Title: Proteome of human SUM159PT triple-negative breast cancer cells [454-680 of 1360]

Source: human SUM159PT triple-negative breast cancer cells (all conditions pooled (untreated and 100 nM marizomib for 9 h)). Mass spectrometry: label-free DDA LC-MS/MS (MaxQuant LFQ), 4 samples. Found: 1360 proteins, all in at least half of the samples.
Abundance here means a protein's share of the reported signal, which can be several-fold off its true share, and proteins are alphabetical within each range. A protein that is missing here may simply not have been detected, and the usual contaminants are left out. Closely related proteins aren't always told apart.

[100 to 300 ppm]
ACADVL; ACIN1; ACLY; ACTR1A; ACTR2; ACTR3; AHCY; AHNAK2; AHSA1; AIFM1; AKR1C3.
ALDOC; ANP32A; ANXA4; APEX1; ATIC; ATP1B3; ATP5F1C; ATP5MG; ATP5PF; BCLAF1; BTF3L4.
CACYBP; CAPNS1; CAPZA2; CAPZB; CAST; CAT; CCT7; CDH2; CHCHD2P9/CHCHD2; CHP1; CIRBP.
CLPP; CNN2; COPA; CSNK2A1/CSNK2A3; CTNNB1; CTSB; CYC1; CYCS; DBI; DBN1; DCTN2.
DDRGK1; DDX24; DHX15; DKC1; DLAT; DNAJA1; DNAJB1; DNAJB11; DUT; ECH1; ECHS1.
EFTUD2; EHD1; EHD2; EIF2S1; EIF3A; EIF3B; EPRS1; ERH; ETFB; EWSR1; FARSA.
FAU; FKBP10; FKBP3; FKBP4; FSCN1; FTL; FUBP3; GARS1; GNB1; GNB2; GOT1.
GSN; GSPT2/GSPT1; GSTK1; GTPBP4; H2BC21/H2BC3/H2BC17/…; H3-3A/H3C1/H3-4/…; HADH; HINT1; HNRNPA0; HNRNPUL1; HP1BP3.
HSD17B12; HYPK; ICAM1; IDH3A; IFI16; IMPDH2; ITGA3; JPT1; LAMP1; LAMP2; LARP1.
LMAN1; LMAN2; MARCKS; MAT2A; MAVS; MGST1; MPHOSPH10; MT-CO2; MTHFD2; NAP1L4; NARS1.
NDUFAF2; NENF; NIFK; NME1; NOP16; NOP2; NOP58; NQO1; NSFL1C; NT5E; OCIAD2.
PABPC4; PABPN1; PDAP1; PDCD6; PDLIM4; PDLIM7; PFDN2; PFKP; PGD; PGRMC2; PLS3.
PNN; POLR1G; POR; PPIF; PPM1G; PRDX2; PRPF8; PSMA5; PSMA6; PSMB4; PSMC2.
PSMC4; PSMC6; PSMD11; PSMD3; PSMD4; PSMD7; PSME3; PSPC1; PUF60; RAB11B/RAB11A; RAB2A.
RAB5C; RAD23B; RALA; RALY; RANBP1; RBBP7; RBM14; RBM39; RBM8A; RNPS1; RPL11.
RPL13A/RPL13AP3; RPL22; RPL27A; RPL30; RPL8; RPS15A; RPS20; RPS24; RPS5; RPS9; RRM2.
RSL1D1; RTCB; RTRAF; RUVBL1; RUVBL2; SDCBP; SEC13; SEPTIN7; SEPTIN9; SFXN1; SH3KBP1.
SLC25A24; SLC25A3; SLC2A1; SLC38A2; SMAP; SNRNP200; SNRNP70; SNRPA1; SNRPD1; SON; SSR1.
SSRP1; STMN1; SUCLG2; SUPT16H; TAF15; TARDBP; TFAM; THRAP3; TIMM13; TMEM109; TMOD3.
TMSB4X; TOMM70; TPBG; TRA2B; TRAP1; TUBA1C; TXNL1; UBE2L3; UGDH; UQCRFS1/UQCRFS1P1; VAMP3.
VAT1; VDAC3; WBP11; WDR1; YWHAB; YWHAQ; ZC3HAV1.